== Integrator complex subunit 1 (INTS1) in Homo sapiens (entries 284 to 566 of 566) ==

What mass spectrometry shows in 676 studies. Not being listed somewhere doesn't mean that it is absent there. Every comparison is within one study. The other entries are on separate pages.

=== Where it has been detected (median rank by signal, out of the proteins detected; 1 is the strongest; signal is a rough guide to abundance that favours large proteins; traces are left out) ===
• H4 cells; rank 2600 of 5100 (1 study)
• OVCAR-3 cells; rank 3300 of 8700 (2 studies, 2600 to 4000)
• MCF7-TR cells; rank 2000 of 3100 (1 study)
• A549 cells; rank 3100 of 7200 (19 studies, middle half 2300 to 3700)
• naive pluripotent stem cells; rank 2400 of 4300 (1 study)
• PEO1 cells; rank 2900 of 6300 (1 study)
• A549-ACE2 cells; rank 2700 of 5700 (2 studies, 2100 to 3400)
• VCaP cells; rank 2900 of 6300 (2 studies, 2100 to 3600)
• soleus muscle; rank 2700 of 5800 (1 study)
• hepatic stellate cells; rank 2900 of 6400 (1 study)
• 451Lu cells; rank 2300 of 4000 (1 study)
• A431 cells; rank 3200 of 8000 (2 studies, 1800 to 4600)
• hTERT RPE-1 cells; rank 3200 of 7800 (2 studies, 1500 to 5000)
• brain microvascular endothelial cells; rank 2700 of 5300 (3 studies, 1200 to 2800)
• acute myeloid leukemia cells; rank 2400 of 4300 (1 study)
• Mast97 cells; rank 3400 of 8700 (1 study)
• fibroblasts (Homo sapiens with human cytomegalovirus); rank 3000 of 6600 (1 study)
• NIH:OVCAR-3 cells; rank 2600 of 4900 (1 study)
• A549-ACE2 cells (Homo sapiens with Severe acute respiratory syndrome coronavirus 2); rank 2800 of 5700 (2 studies, 2000 to 3500)
• Caco-2 cells (Homo sapiens with Severe acute respiratory syndrome coronavirus 2); rank 2900 of 6300 (2 studies, 2700 to 3100)
• HEK293 cells; rank 3100 of 7100 (29 studies, middle half 2300 to 3800)
• pericytes (Homo sapiens with Human immunodeficiency virus 1 with Severe acute respiratory syndrome coronavirus 2); rank 3000 of 6500 (1 study)
• lung; rank 3600 of 9800 (2 studies, 2200 to 5100)
• HEK293T cells; rank 2800 of 6000 (30 studies, middle half 2200 to 3300)
• hepatocytes; rank 2600 of 5100 (3 studies, 2200 to 2800)
• iPS cells; rank 3100 of 7100 (2 studies, 2700 to 3500)
• cancer-associated fibroblasts; rank 3000 of 6700 (2 studies, 2100 to 4000)
• iPSC-derived myoblasts; rank 2800 of 5700 (1 study)
• Ramos cells; rank 3000 of 6700 (2 studies, 2300 to 3700)
• iPSC-derived cardiomyocytes; rank 3000 of 6500 (3 studies, 2500 to 3800)
• skin fibroblasts; rank 2800 of 5700 (3 studies, 1900 to 4700)
• pericytes (Homo sapiens with Severe acute respiratory syndrome coronavirus 2); rank 3000 of 6500 (1 study)
• HFF-1 cells (Homo sapiens with Human betaherpesvirus 5); rank 2600 of 5100 (1 study)
• HCT-15 cells; rank 2700 of 5400 (1 study)
• iPSC-derived macrophages; rank 3600 of 9100 (1 study)
• astrocytes; rank 2800 of 5600 (1 study)
• UM-UC-3 cells; rank 2400 of 4100 (2 studies, 2000 to 2900)
• breast tumor; rank 2600 of 4600 (3 studies, 2500 to 2700)
• ovarian tumor; rank 3300 of 7300 (3 studies, 3100 to 3800)
• HT-29 cells; rank 3500 of 8300 (4 studies, 1700 to 4100)
• ES-2 cells; rank 2700 of 4800 (1 study)
• hepatic progenitor cells; rank 2200 of 3400 (1 study)
• pancreas; rank 3000 of 6200 (3 studies, 1400 to 3200)
• SK-OV-3 cells; rank 2700 of 4800 (1 study)
• HSMM-C3 cells; rank 2500 of 4100 (1 study)
• Hs 578T cells; rank 2900 of 5600 (2 studies, 2600 to 3200)
• astrocytes (Homo sapiens with Human immunodeficiency virus 1 with Severe acute respiratory syndrome coronavirus 2); rank 2900 of 5600 (1 study)
• EGI-1 cells; rank 3000 of 5800 (1 study)
• pelvis; rank 2900 of 5400 (1 study)
• testis; rank 3000 of 5700 (1 study)
• brain organoids (Homo sapiens with Oropouche virus); rank 2800 of 5200 (1 study)
• H460 cells; rank 3200 of 6500 (1 study)
• THP-1 macrophages; rank 2900 of 5600 (3 studies, 1500 to 3200)
• DAOY cells; rank 3300 of 7000 (1 study)
• aortic smooth muscle cells; rank 2900 of 5300 (1 study)
• induced hepatocytes; rank 3000 of 5900 (1 study)
• lung adenocarcinoma cells; rank 3300 of 7100 (2 studies, 1500 to 5200)
• astrocytes (Homo sapiens with Severe acute respiratory syndrome coronavirus 2); rank 3000 of 5600 (1 study)
• CD34+ bone marrow cells; rank 2600 of 4100 (1 study)
• iPSC-derived dopaminergic neurons; rank 3700 of 8800 (1 study)
• A2780 cells; rank 3400 of 7300 (3 studies, 2300 to 4700)
• DU145 cells; rank 3200 of 6200 (2 studies, 2700 to 3700)
• SCaBER cells; rank 3000 of 5400 (1 study)
• cholangiocytes; rank 3500 of 7500 (1 study)
• SEM cells; rank 3600 of 8100 (1 study)
• LP-1 cells; rank 3600 of 8100 (1 study)
• Huh1 cells; rank 3100 of 5900 (2 studies, 1400 to 4800)
• Calu-3 cells; rank 3500 of 7400 (2 studies, 2500 to 4500)
• SW480 cells; rank 3400 of 6900 (7 studies, 1100 to 4000)
• HUVEC; rank 3500 of 7500 (4 studies, 2300 to 4000)
• endothelial colony forming cells; rank 3700 of 8300 (1 study)
• valve interstitial cells; rank 3600 of 7600 (1 study)
• MD55A3 cells; rank 3600 of 7700 (1 study)
• iPSC-derived endothelial cells; rank 3400 of 6700 (1 study)
• iPSC-derived retinal pigment epithelium; rank 3600 of 7600 (1 study)
• Jurkat cells; rank 3400 of 6800 (11 studies, middle half 2500 to 3800)
• exocrine pancreas parenchyma; rank 3200 of 5900 (1 study)
• nasal mucosa; rank 2600 of 4000 (1 study)
• HFF-1 cells; rank 3600 of 7200 (2 studies, 2700 to 4400)
• KURAMOCHI cells; rank 3000 of 5100 (1 study)
• BE(2)-C cells; rank 3600 of 7400 (1 study)
• OV81.2 cells; rank 3600 of 7200 (1 study)
• differentiated neural progenitor cells; rank 3200 of 5900 (1 study)
• SiHa cells (Homo sapiens with Human papillomavirus type 16); rank 2700 of 3900 (1 study)
• OVSAHO cells; rank 3000 of 5000 (1 study)
• pancreatic tumor; rank 3900 of 8200 (2 studies, 3700 to 4100)
• midbrain organoids; rank 3400 of 6300 (1 study)
• colorectal tumor; rank 3900 of 8000 (2 studies, 2200 to 5600)
• PANC-1 cells; rank 3700 of 7200 (4 studies, 1300 to 4600)
• neural progenitor cells; rank 3700 of 7300 (3 studies, 2600 to 4300)
• synovial membrane; rank 3600 of 7000 (1 study)
• proximal tubular epithelial cells; rank 3500 of 6400 (1 study)
• skull bone marrow; rank 2900 of 4300 (1 study)
• glioblastoma cells; rank 4100 of 8700 (2 studies, 2400 to 5800)
• T cells; rank 3200 of 5300 (2 studies, 3000 to 3400)
• heart left ventricle; rank 3200 of 5300 (2 studies, 1100 to 5300)
• OV231 cells; rank 3700 of 7200 (1 study)
• N/TERT keratinocytes; rank 3000 of 4700 (1 study)
• HPAF-II cells; rank 3100 of 4900 (1 study)
• HPNE cells; rank 3100 of 4900 (1 study)
• bone marrow mesenchymal stromal cells; rank 3400 of 5800 (1 study)
• U251 cells; rank 3600 of 6600 (2 studies, 3200 to 4000)
• pancreatic neuroendocrine neoplasm; rank 3700 of 7000 (1 study)
• stem cell-derived islets; rank 3000 of 4700 (1 study)
• esophagus; rank 3400 of 5900 (2 studies, 3200 to 3600)
• tonsil; rank 3100 of 5000 (1 study)
• OPM-2 cells; rank 4000 of 8100 (1 study)
• kidney tubules; rank 3100 of 5000 (1 study)
• trophectoderm-like cells; rank 4200 of 8600 (1 study)
• HUVEC-CS cells; rank 3500 of 5900 (1 study)
• mobilized peripheral blood CD34+ cells; rank 4100 of 8300 (1 study)
• HFFF-TERT fibroblasts (Homo sapiens with human cytomegalovirus); rank 3500 of 5800 (1 study)
• T-REx-293 cells; rank 3900 of 7100 (2 studies, 3200 to 4600)
• oral squamous cell carcinoma; rank 3100 of 4600 (1 study)
• dentate gyrus; rank 3200 of 4900 (1 study)
• KM12C cells; rank 3800 of 6800 (1 study)
• Burkitt lymphoma tumor; rank 3200 of 4900 (1 study)
• leukemic stem/progenitor cells; rank 4100 of 7800 (1 study)
• Capan-2 cells; rank 3300 of 4900 (1 study)
• RPMI-8226 cells; rank 3700 of 6200 (2 studies, 3200 to 4200)
• CD4+CCR6+ T cells; rank 3300 of 5000 (1 study)
• kidney tubulointerstitium; rank 3900 of 6800 (1 study)
• transplanted colon organoids; rank 3900 of 6700 (1 study)
• IMR-90 cells; rank 4100 of 7500 (1 study)
• JHOC-5 cells; rank 4000 of 6900 (2 studies, 3100 to 4800)
• jejunal enteroids; rank 3900 of 6700 (1 study)
• liver; rank 3500 of 5300 (3 studies, 3200 to 3800)
• BJ-5ta cells; rank 3900 of 6400 (1 study)
• KM12SM cells; rank 4000 of 6700 (1 study)
• monocyte-derived macrophages; rank 3900 of 6300 (2 studies, 3500 to 4200)
• cardiac organoids; rank 4000 of 6600 (1 study)
• LPS141 cells; rank 4000 of 6600 (1 study)
• head and neck squamous cell carcinoma tumor; rank 4700 of 9200 (1 study)
• A375R cells; rank 3700 of 5600 (1 study)
• colon goblet cells; rank 4100 of 6800 (1 study)
• pluripotent stem cells; rank 3800 of 5600 (1 study)
• NCI-H292 cells; rank 3900 of 6000 (1 study)
• AC16 cells; rank 4100 of 6500 (2 studies, 4000 to 4100)
• colon; rank 3800 of 5600 (2 studies, 3100 to 4500)
• SK-MEL-2 cells; rank 4100 of 6600 (1 study)
• iPSC-derived astrocytes (Homo sapiens with JC polyomavirus); rank 4500 of 7600 (1 study)
• cultured adipocytes; rank 4000 of 6000 (1 study)
• synovial fibroblasts; rank 4000 of 6000 (1 study)
• KM12L4a cells; rank 3900 of 5600 (1 study)
• kidney cortex; rank 4100 of 6200 (1 study)
• MRC-5 cells; rank 4100 of 5900 (1 study)
• telencephalic organoids; rank 4100 of 5900 (1 study)
• MRC-5 cells (Homo sapiens with Simian adenovirus Y25 with Severe acute respiratory syndrome coronavirus 2); rank 4100 of 5900 (1 study)
• SK-MEL-147 cells; rank 4800 of 8000 (1 study)
• liver metastasis; rank 4500 of 7000 (1 study)
• iPSC-derived midbrain progenitor cells; rank 4500 of 6700 (1 study)
• SKOV3-IP1 cells; rank 4300 of 6300 (1 study)
• white matter; rank 4500 of 6900 (1 study)
• prostate cancer organoids; rank 4600 of 7100 (1 study)
• cerebral organoids; rank 4700 of 7200 (2 studies, 4700 to 4800)
• BLM cells; rank 4900 of 7700 (1 study)
• NCI-H1975 cells; rank 5000 of 7900 (1 study)
• articular chondrocytes; rank 4900 of 7200 (1 study)
• mammary xenograft tumor (Homo sapiens with Mus musculus); rank 5500 of 8100 (1 study)

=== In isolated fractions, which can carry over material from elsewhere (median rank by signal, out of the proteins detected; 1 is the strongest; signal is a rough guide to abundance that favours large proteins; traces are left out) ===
• RPE1 cells, chromatin; rank 240 of 4600 (1 study)
• Huh7 cells, nucleus; rank 320 of 4200 (1 study)
• HEK293 cells, chromatin; rank 420 of 4500 (1 study)
• HCT116 cells, nucleus; rank 460 of 3500 (2 studies, 430 to 480)
• pancreatic cancer cell lines, nucleus; rank 410 of 2800 (1 study)
• HAP1 cells, nucleus; rank 610 of 2400 (1 study)
• HEK293 cells, polysome fractions 11-20; rank 600 of 2300 (1 study)
• PNT2 cells, membranes; rank 700 of 3000 (1 study)
• Jurkat cells, extracellular vesicles; rank 800 of 3600 (1 study)
• KBM-7 cells, chromatin; rank 840 of 3200 (1 study)
• AMO-1 cells, cell surface; rank 900 of 3300 (1 study)
• foreskin fibroblasts, nucleus; rank 1100 of 4500 (1 study)
• fibroblasts, nucleus (Homo sapiens with Murine respirovirus); rank 1400 of 6600 (1 study)
• metastatic melanoma tissue, extracellular vesicles; rank 1300 of 6000 (1 study)
• fibroblasts, nucleus; rank 1400 of 6600 (1 study)
• PC-3 cells, membranes; rank 1200 of 4600 (1 study)
• HEK293F cells, nucleus; rank 1500 of 5100 (1 study)

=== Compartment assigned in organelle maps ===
• nucleus; U2OS cells, NCI-H1568 cells, Flp-In 293 cells, HEK293 cells, SGBS adipocytes, SGBS preadipocytes, THP-1 cells, CFBE41o- cells

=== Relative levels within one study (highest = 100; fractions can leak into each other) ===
• KYSE-270 cells 100, SU.86.86 cells 67, COR-L24 cells 49, TT cells 46
• PANC-1 cells 100, SW1990 cells 93, AsPC-1 cells 80, HPAC cells 69, down to MIA PaCa-2 cells 47
• fractions of neural stem cells: nucleus 100, whole 49, cytosol 40

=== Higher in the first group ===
• SARS-CoV-2 infection vs mock, both vehicle-treated, in primary normal human bronchial epithelial cells (NHBE) grown in culture: 1.7-fold (n=6)
• development group (neonates and infants) vs children and adults, in brain microvessels isolated from post-mortem human cortex: 2.6-fold (n=10)
• heat shock vs control, in crude chromatin fraction of human HEK293 cells: 2.7-fold (n=3)
• heat shock followed by recovery vs control, in crude chromatin fraction of human HEK293 cells: 2.1-fold (n=3)
• HA-tagged Orf9b expression vs mock, in TOM70 knockdown cells, in human HEK293 cells grown on galactose medium: quantified only in KD Orf9b (n=4)
• HNF4A DNA-binding domain deletion vs wild type, at day 9, in hepatic progenitor cells (day 9 of differentiation) derived from human embryonic stem cells: 2-fold (n=4)
• HCMV infection (48 h) vs mock, in ZAP knockout cells, in human HFF-1 foreskin fibroblasts: 1.5-fold (n=4)
• iPSC 201B7 vs parental dermal fibroblasts, in human induced pluripotent stem cells 201B7 vs human dermal fibroblasts HDF1388 in culture: 2.1-fold (n=3)
• day 7 of differentiation vs day 0 iPSCs, in human Ff-I01 iPSCs differentiated into hepatocyte-like cells in 2D culture: 1.3-fold (n=3)
• hepatocellular carcinoma tumor vs adjacent non-tumor tissue, in liver tissue from patients with hepatocellular carcinoma: 2.1-fold (n=124)
• IGF1 supplementation vs none, day 10 of differentiation, in primary human myotubes differentiated in culture from skeletal muscle myoblasts in serum-free medium: 1.8-fold (n=4)
• day 10 vs day 1 of differentiation, with IGF1, in primary human myotubes differentiated in culture from skeletal muscle myoblasts in serum-free medium: 2.1-fold (n=4)
• H2O2 (5 min) vs untreated, in chromatin fraction of human U2OS cells: 1.7-fold (n=4)
• H2O2 (20 min) vs untreated, in chromatin fraction of human U2OS cells: 1.8-fold (n=4)
• reconditioning with whole blood vs decellularized, in tissue-engineered human veins: 1.6-fold (n=15)
• TA shRNA knockdown vs wild type (10 days), in human WaGa Merkel cell carcinoma cells: 1.5-fold (n=3)

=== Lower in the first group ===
• PeS-9 (4 µM, 48 h) vs DMSO vehicle, in human 22Rv1 prostate cancer cells: 1.7-fold (n=3)
• gemcitabine (20 nM, 24 h) vs untreated, in human A375 melanoma cells: 1.6-fold (n=3)
• PR8 wild-type influenza A virus infection vs mock, in human A549 cells: 1.6-fold (n=6)
• tubercidin vs DMSO, SARS-CoV infected, in human A549-ACE2 cells: 1.5-fold (n=4)
• day 70 vs day 0 of differentiation, in human cerebral organoids derived from stem cells: 1.5-fold (n=4)
• day 120 vs day 0 of differentiation, in human cerebral organoids derived from stem cells: 1.8-fold (n=4)
• cortical organoids (IDMA medium) vs undifferentiated iPSCs, in 10-week cortical organoids differentiated from human induced pluripotent stem cells vs human induced pluripotent stem cells (UCLiOO017-A-1 line): 12-fold (n=3)
• cortical organoids (BrainPhys medium) vs undifferentiated iPSCs, in 10-week cortical organoids differentiated from human induced pluripotent stem cells vs human induced pluripotent stem cells (UCLiOO017-A-1 line): 8.9-fold (n=3)
• DMAG-17 (3 days) vs untreated, in proliferative early-passage human IMR90 lung fibroblasts: 2.1-fold (n=3)
• day 21 of neuronal differentiation vs undifferentiated iPSCs, in human KOLF2.1J iPSCs differentiated into neurons in culture: 1.5-fold (n=5)
• day 28 of neuronal differentiation vs undifferentiated iPSCs, in human KOLF2.1J iPSCs differentiated into neurons in culture: 1.7-fold (n=5)
• apical-out suspension culture vs Matrigel culture, both in differentiation medium for 6 days, in human jejunal enteroids derived from adult stem cells: 2.3-fold (n=4)
• heat shock (0 h recovery) vs mock shock, in NP-40-soluble proteins of human K562 cells: 1.7-fold (n=3)
• heat shock (1 h recovery) vs mock shock, in NP-40-soluble proteins of human K562 cells: 1.5-fold (n=3)
• heat shock (2 h recovery) vs mock shock, in NP-40-soluble proteins of human K562 cells: 1.4-fold (n=3)
• heat shock (3 h recovery) vs mock shock, in NP-40-soluble proteins of human K562 cells: 1.4-fold (n=3)
• hepatocellular carcinoma vs intrahepatic cholangiocarcinoma on normal liver, in fresh-frozen tumour tissue from patients with liver or bile duct cancers: 8.3-fold (n=6)
• tamoxifen-resistant (TAMR) vs parental, both serum-starved and unstimulated, in human MCF7 breast cancer cells: 1.6-fold (n=3)
• day 8 vs day 0 of neuronal induction, 2D culture, in human ReNcell neural stem cells differentiated into neurons: 1.5-fold (n=2)
• day 18 vs day 0 of neuronal induction, 2D culture, in human ReNcell neural stem cells differentiated into neurons: 1.5-fold (n=2)
• 10 µM TBBPA vs DMSO (8 days), in in vitro differentiated human SGBS adipocytes: 1.6-fold (n=4)

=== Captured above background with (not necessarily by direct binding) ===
• GFP-RPB1 pull-down vs blocked beads, UV-irradiated wild-type cells, in GFP-Trap pull-downs from human cells expressing GFP-RPB1: 9.7-fold (n=4)
• EZH2 pull-down vs IgG control, in anti-EZH2 pull-downs from human DIPG007 diffuse midline glioma cells vs anti-IgG control pull-downs from human DIPG007 diffuse midline glioma cells: 6-fold (n=3)
• nsp1-BioID2 pull-down vs BioID2-HA control pull-down, in streptavidin pull-downs of biotinylated proteins from human HEK293 cells expressing BioID2 fusions: 8.6-fold (n=2)
• P44L HA-N-MYC pull-down vs control pull-down, in anti-HA pull-downs from human HEK293 cells: 6.3-fold (n=2)
• INTS10 pull-down vs GFP control, in tandem affinity purifications from human HEK Flp-In cells: quantified only in INTS10 bait (n=4)
• H1.2 pull-down vs empty beads, in Strep-Tactin pull-downs from human HEK293T cell lysate: 31-fold (n=3)
• ZBTB11-GFP pull-down vs GFP alone, in anti-GFP chromatin pull-downs from human HEK293T cells with doxycycline-induced GFP-tagged protein: quantified only in ZBTB11-GFP (n=2)
• ZBTB7A-GFP pull-down vs GFP alone, in anti-GFP chromatin pull-downs from human HEK293T cells with doxycycline-induced GFP-tagged protein: quantified only in ZBTB7A-GFP (n=2)
• ARNTL pull-down vs IgG, cells in FBS, in RIME pull-downs from human LNCaP prostate cancer cells: 3-fold (n=4)
• MAF long isoform-BioID2-HA pull-down vs myc-BioID2 alone, in streptavidin pull-downs of biotinylated proteins from human MCF7 cells: 14-fold (n=2)
• MAF short isoform-BioID2-HA pull-down vs myc-BioID2 alone, in streptavidin pull-downs of biotinylated proteins from human MCF7 cells: 13-fold (n=2)
• myc-BioID2-MAF short isoform pull-down vs myc-BioID2 alone, in streptavidin pull-downs of biotinylated proteins from human MCF7 cells: 7-fold (n=2)
• FOXA1-BioID vs GFP-BioID, in streptavidin pull-downs of BioID fusions from human NCI-H660 cells: quantified only in FOXA1 bait (n=3)
• FOXA2-BioID vs GFP-BioID, in streptavidin pull-downs of BioID fusions from human NCI-H660 cells: quantified only in FOXA2 bait (n=3)
• EZH2 ProtA-TurboID vs IgG control, after DMSO, in human NCI-H69 small cell lung cancer cells: 2.1-fold (n=3)
• TurboID-TRIM52 pull-down vs TurboID-EGFP pull-down, both with epoxomicin, in streptavidin pull-downs of biotinylated proteins from human RKO cells expressing TurboID-TRIM52 vs streptavidin pull-downs of biotinylated proteins from human RKO cells expressing TurboID-EGFP: 3.2-fold (n=3)
• HA-RPB3 pull-down vs untagged control pull-down, in anti-HA pull-downs of the chromatin fraction from human U2OS SPT6-AID cells: quantified only in HA-RPB3 control (n=3)
• YFP-PML pull-down vs wild-type control pull-down, both untreated, in anti-GFP nanobody pull-downs from nuclear extracts of human U2OS cells: 8-fold (n=4)
• YFP-PML pull-down vs wild-type control pull-down, both treated with 1 uM arsenic for 2 h, in anti-GFP nanobody pull-downs from nuclear extracts of human U2OS cells: 8.5-fold (n=4)
• SUMO2/3 pull-down vs IgG control pull-down, vehicle-treated, in RIME chromatin pull-downs from human VCaP cells: quantified only in SUMO DMSO vehicle (n=3)

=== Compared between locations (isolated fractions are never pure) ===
• primary adipocytes vs stromal vascular fraction, in Homo sapiens: 2.2-fold higher (n=7)
• nucleus vs cytosol, resting cells, in Homo sapiens CD4+ T cells: 7.3-fold higher (n=3)
• isolated cerebral vessels vs bulk cortical tissue, in cortical brain tissue of healthy adult humans: 4.2-fold higher (n=4)
• fibroblasts vs iPSCs, in Homo sapiens: 1.3-fold lower (n=3)
• nuclear vs cytoplasmic fraction, mock-infected, in Homo sapiens foreskin fibroblasts: 7.9-fold higher (n=3)
• nuclear fraction vs cytoplasmic fraction, in Homo sapiens HEK293F cells: 9.3-fold higher (n=4)
• microsomes vs cell lysate, in human HEK293T cells expressing cleavable epitope-tagged REEP5: 1.5-fold higher (n=3)
• HUVECs vs iPSCs, in Homo sapiens: 2.8-fold lower (n=3)
• nucleus vs whole cell input, in human neural stem cells: 2-fold higher (n=4)
• nucleus vs cytosol, in human neural stem cells: 2.5-fold higher (n=4)
• skull vs pelvis, in Homo sapiens: 1.7-fold higher (n=15)
• skull vs vertebra, in Homo sapiens: 1.5-fold higher (n=15)

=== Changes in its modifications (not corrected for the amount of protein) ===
• K47 acetylation (Q8N201): HDAC3 knockout with catalytically inactive HDAC3 vs wild type, in human HAP1 cells: 1.3-fold higher (n=3)
• S104 phosphorylation (Q8N201): 30 min anti-IgM stimulation vs unstimulated, both with DMSO solvent, in human BL-2 Burkitt lymphoma cells: 1.5-fold lower (n=2)
• S104 phosphorylation (Q8N201): MRTX1257 (24 h) vs DMSO, in human NCI-H358 lung cancer cells: 1.6-fold higher (n=4)
• S104 phosphorylation (Q8N201): cisplatin for 24 h vs untreated, V5-CT45 cells, in human OVCAR5 ovarian cancer cells: 2.5-fold lower (n=4)
• S104 phosphorylation (Q8N201): copanlisib (24 h) vs vehicle control (24 h), in human pancreatic ductal adenocarcinoma cells: 2.4-fold higher (n=3)
• S104 phosphorylation (Q8N201): copanlisib plus subasumstat (24 h) vs vehicle control (24 h), in human pancreatic ductal adenocarcinoma cells: 2.5-fold higher (n=3)
• S104 phosphorylation (Q8N201): 4 days vs 0 min of differentiation, in human pluripotent stem cells differentiating into cerebral organoids: 1.3-fold higher (n=4)
• S104 phosphorylation (Q8N201): LB-100 (4 µM, 12 h) vs untreated, in human SW-480 colorectal adenocarcinoma cells: 1.5-fold lower (n=4)
• S104 phosphorylation (Q8N201): MRTX1257 (24 h) vs DMSO, in human SW837 colorectal cancer cells: 1.7-fold higher (n=4)
• S104 phosphorylation (Q8N201): MRTX1257 (72 h) vs DMSO, in human SW837 colorectal cancer cells: 1.7-fold higher (n=4)
• S13 phosphorylation (Q8N201): 30 min anti-IgM stimulation vs unstimulated, both with DMSO solvent, in human BL-2 Burkitt lymphoma cells: 3.7-fold higher (n=2)
• S1318 phosphorylation (Q8N201): 30 min anti-IgM stimulation vs unstimulated, both with DMSO solvent, in human BL-2 Burkitt lymphoma cells: 1.9-fold higher (n=2)
• S1318 phosphorylation (Q8N201): MRTX1257 (24 h) vs DMSO, in human NCI-H358 lung cancer cells: 1.5-fold lower (n=4)
• S1318 phosphorylation (Q8N201): MRTX1257 (24 h) vs DMSO, in human MIA PaCa-2 pancreatic cancer cells: 1.3-fold lower (n=4)
• S1318 phosphorylation (Q8N201): 4 days vs 0 min of differentiation, in human pluripotent stem cells differentiating into cerebral organoids: 1.5-fold higher (n=4)
• S1318 phosphorylation (Q8N201): 8 days vs 0 min of differentiation, in human pluripotent stem cells differentiating into cerebral organoids: 1.6-fold higher (n=4)
• S1318 phosphorylation (Q8N201): LB-100 (4 µM, 12 h) vs untreated, in human SW-480 colorectal adenocarcinoma cells: 3.3-fold higher (n=4)
• S1318 phosphorylation (Q8N201): lipid-tethered Siglec-9 glycopolypeptide vs vehicle, both with LPS for 5 min, in CMAS knockout THP-1 macrophages stimulated with LPS: 1.9-fold higher (n=3)
• S1326 phosphorylation (Q8N201): okadaic acid vs untreated, in human retinal pigment epithelial cells: 1.4-fold lower (n=3)
• S1326 phosphorylation (Q8N201): MRTX1257 (72 h) vs DMSO, in human SW837 colorectal cancer cells: 1.4-fold lower (n=4)
• S1395 phosphorylation (Q8N201): 10% serum (10 min) vs untreated, in human BT-474 cells: 7.7-fold lower (n=4)
• S1395 phosphorylation (Q8N201): 10% serum (10 min) vs untreated, in human cardiac myocytes (HCM) in culture: 5.5-fold lower (n=4)
• S1395 phosphorylation (Q8N201): 10% serum (10 min) vs untreated, in human DLD-1 cells: 5.2-fold lower (n=4)
• S1395 phosphorylation (Q8N201): 10% serum (10 min) vs untreated, in human ML-1 cells: 4.5-fold lower (n=4)
• S307 phosphorylation (Q8N201): 10% serum (10 min) vs untreated, in human BT-474 cells: 2.3-fold lower (n=4)
• S307 phosphorylation (Q8N201): osimertinib-resistant AZR4 vs sensitive parental, both treated with 50 nM osimertinib for 1 h, in human H1975 lung adenocarcinoma cells: 1.6-fold lower (n=3)
• S307 phosphorylation (Q8N201): cisplatin for 24 h vs untreated, V5-CT45 cells, in human OVCAR5 ovarian cancer cells: quantified only in CT45 cisplatin 24h (n=4)
• S307 phosphorylation (Q8N201): 4 days vs 0 min of differentiation, in human pluripotent stem cells differentiating into cerebral organoids: 1.4-fold higher (n=4)
• S307 phosphorylation (Q8N201): 8 days vs 0 min of differentiation, in human pluripotent stem cells differentiating into cerebral organoids: 1.4-fold higher (n=4)
• S82 phosphorylation (Q8N201): DYRK1B-SFB overexpression (doxycycline, 36 h) vs DYRK1B control line, in human RPE1 epithelial cells: 1.7-fold higher (n=2)
• T1319 phosphorylation (Q8N201): 8 days vs 0 min of differentiation, in human pluripotent stem cells differentiating into cerebral organoids: 1.4-fold higher (n=4)
• T83 phosphorylation (Q8N201): MRTX1257 (24 h) vs DMSO, in human NCI-H358 lung cancer cells: 1.6-fold higher (n=4)
• T83 phosphorylation (Q8N201): copanlisib plus subasumstat (24 h) vs vehicle control (24 h), in human pancreatic ductal adenocarcinoma cells: 1.7-fold higher (n=3)
• T83 phosphorylation (Q8N201): kinase-dead DYRK1A(K188R)-SFB vs wild-type DYRK1A-SFB overexpression, in human RPE-1 retinal pigment epithelial cells: 1.3-fold lower (n=4)